CTHT_0013320, methylcrotonoyl-CoA carboxylase in Chaetomium thermophilum

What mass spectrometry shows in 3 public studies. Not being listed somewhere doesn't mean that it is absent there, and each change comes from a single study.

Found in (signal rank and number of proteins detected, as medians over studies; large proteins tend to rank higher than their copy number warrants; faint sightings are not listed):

mycelium | no. 240 of 3700 (1 study)
cultured cells | no. 690 of 5000 (1 study)

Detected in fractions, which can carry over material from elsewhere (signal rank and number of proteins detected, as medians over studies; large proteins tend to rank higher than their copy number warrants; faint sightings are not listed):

cultured cells, high-molecular-weight SEC fractions | no. 120 of 3000 (1 study)